Rattus norvegicus Larp1 (La ribonucleoprotein 1, translational regulator)

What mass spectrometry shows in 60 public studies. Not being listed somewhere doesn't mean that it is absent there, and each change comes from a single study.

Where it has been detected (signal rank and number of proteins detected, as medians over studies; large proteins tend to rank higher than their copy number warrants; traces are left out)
  heart primordium — rank 610 of 7200 (1 study)
  primitive heart tube — rank 740 of 7100 (1 study)
  RCS cells — rank 670 of 3400 (1 study)
  INS-1 cells — rank 870 of 5000 (1 study)
  INS-1E cells — rank 1000 of 6300 (2 studies, 830 to 1300)
  spermatids — rank 930 of 4200 (1 study)
  spermatocytes — rank 1000 of 4300 (1 study)
  cultured neuronal cells — rank 1300 of 6300 (1 study)
  R28 cells — rank 1100 of 4200 (1 study)
  submandibular gland — rank 1100 of 4700 (1 study)
  cardiomyocytes — rank 1200 of 4200 (2 studies, 1100 to 1200)
  cerebellar white matter — rank 1300 of 4900 (1 study)
  neurointermediate lobe of pituitary — rank 1600 of 7400 (2 studies, 1400 to 1900)
  cerebellum molecular layer — rank 1500 of 5100 (1 study)
  cardiomyocyte-neuron co-culture — rank 1100 of 2500 (1 study)
  heart left ventricle — rank 1300 of 3300 (2 studies, 290 to 2300)
  cardiac fibroblasts — rank 1200 of 2800 (1 study)
  testis — rank 1500 of 4400 (2 studies, 1000 to 1900)
  astrocytes — rank 1400 of 3700 (1 study)
  NR8383 cells — rank 1900 of 6000 (1 study)
  prostate — rank 1600 of 3900 (1 study)
  bone marrow mesenchymal stromal cells — rank 2200 of 7300 (1 study)
  nucleus accumbens — rank 2000 of 5900 (2 studies, 1300 to 2600)
  PC12 cells — rank 1600 of 3700 (2 studies, 1500 to 1700)
  cortical neurons — rank 1800 of 4700 (1 study)
  medial amygdala — rank 1800 of 4500 (1 study)
  spinal cord — rank 2300 of 6700 (2 studies, 1700 to 2800)
  medial prefrontal cortex — rank 1900 of 4500 (1 study)
  thymus — rank 1800 of 3800 (1 study)
  trigeminal ganglion — rank 2000 of 4800 (1 study)
  Sertoli cells — rank 1900 of 4400 (1 study)
  liver — rank 1800 of 3700 (7 studies, 1200 to 2100)
  ovary — rank 1500 of 2300 (1 study)
  skeletal muscle — rank 1900 of 3400 (1 study)
  hippocampus — rank 2700 of 5600 (5 studies, 880 to 3200)
  frontal cortex — rank 2800 of 5800 (2 studies, 2400 to 3200)
  kidney — rank 3200 of 7300 (3 studies, 2300 to 3500)
  heart — rank 3000 of 6400 (3 studies, 1600 to 3900)
  left ventricle — rank 2900 of 5400 (1 study)
  brain — rank 2600 of 3900 (3 studies, 2000 to 2700)
  right ventricle — rank 3100 of 5300 (1 study)
  atrial cardiomyocytes — rank 2800 of 4400 (1 study)
  left atrium — rank 3300 of 5600 (1 study)
  right atrium — rank 3300 of 5700 (1 study)
  lung — rank 3900 of 7600 (2 studies, 2500 to 5200)
  kidney tubules — rank 3900 of 5900 (1 study)
  glomerulus — rank 4200 of 6200 (1 study)

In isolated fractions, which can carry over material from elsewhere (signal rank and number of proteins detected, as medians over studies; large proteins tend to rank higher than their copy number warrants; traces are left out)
  liver, microsomes — rank 550 of 5400 (1 study)
  INS-1E cells, membranes — rank 950 of 9300 (1 study)
  INS-1E cells, nucleus — rank 1100 of 9300 (1 study)
  INS-1E cells, cytoplasm — rank 1300 of 6800 (1 study)

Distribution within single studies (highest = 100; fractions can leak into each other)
  testis 100, skeletal muscle 40, kidney 34, lung 28

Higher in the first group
  Tbx18 transduction vs GFP transduction, in neonatal rat ventricular myocytes in culture: 1.4× (n=5)

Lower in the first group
  morphine (10 mg/kg daily, 10 days) vs saline control, in liver microsomal fraction of adult male Wistar rats: 1.8× (n=3)

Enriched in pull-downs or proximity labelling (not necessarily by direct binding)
  wild-type 14-3-3 pull-down vs K49E mutant 14-3-3 pull-down, both with vehicle, in GST-14-3-3 epsilon pull-downs from cortical neuron lysate of embryonic rats: quantified only in WT vehicle (n=3)

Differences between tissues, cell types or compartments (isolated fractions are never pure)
  nucleus vs total lysate, in Rattus norvegicus INS-1E cells: 1.6× higher (n=3)
  testis vs kidney, in Rattus norvegicus: 3× higher (n=4)

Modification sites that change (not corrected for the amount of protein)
  S353 phosphorylation (F1M062): hyperosmotic stress vs untreated, in differentiated rat L6 myotubes: 2.1× higher (n=3)
  S602 phosphorylation (F1M062): DNP vs untreated, in differentiated rat L6 myotubes: 2.8× lower (n=4)
  S602 phosphorylation (F1M062): hyperosmotic stress vs untreated, in differentiated rat L6 myotubes: 2.7× higher (n=3)
  S610 phosphorylation (F1M062): DNP vs untreated, in differentiated rat L6 myotubes: 2.1× lower (n=4)
  S610 phosphorylation (F1M062): hyperosmotic stress vs untreated, in differentiated rat L6 myotubes: 2.2× higher (n=3)
  S683 phosphorylation (F1M062): hyperosmotic stress vs untreated, in differentiated rat L6 myotubes: 2.2× higher (n=3)
  S689 phosphorylation (F1M062): hyperosmotic stress vs untreated, in differentiated rat L6 myotubes: 3.4× lower (n=3)
  S697 phosphorylation (F1M062): hyperosmotic stress vs untreated, in differentiated rat L6 myotubes: 3.2× higher (n=3)
  T701 phosphorylation (F1M062): aripiprazole vs untreated, in differentiated rat L6 myotubes: 1.8× lower (n=4)